MYLK, Myosin light chain kinase, smooth muscle, Macaca mulatta [H9FUR0]

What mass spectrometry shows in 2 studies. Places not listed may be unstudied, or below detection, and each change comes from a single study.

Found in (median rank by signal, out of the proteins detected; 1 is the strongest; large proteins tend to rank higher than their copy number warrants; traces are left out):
- duodenum | #35 of 5900 (1 study)
- uterus | #61 of 4800 (1 study)
- fallopian tube | #79 of 6400 (1 study)
- femoral vein | #85 of 3300 (1 study)
- cecum | #130 of 6500 (1 study)
- carotid artery | #110 of 4500 (1 study)
- femoral artery | #110 of 3500 (1 study)
- stomach | #180 of 6600 (1 study)
- skin of back | #230 of 5300 (1 study)
- ileocecum | #280 of 5300 (1 study)
- spleen | #680 of 6400 (1 study)
- kidney | #1200 of 5900 (1 study)
- supramarginal gyrus | #1200 of 6200 (1 study)
- frontal pole | #1500 of 6000 (1 study)
- pituitary gland | #1600 of 7200 (1 study)
- superior temporal gyrus | #1500 of 6000 (1 study)
- liver | #2200 of 4900 (1 study)

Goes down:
- gestation day 110 vs day 85 [albumin-depleted amniotic fluid from pregnant rhesus macaques]: 1.4-fold (n=7)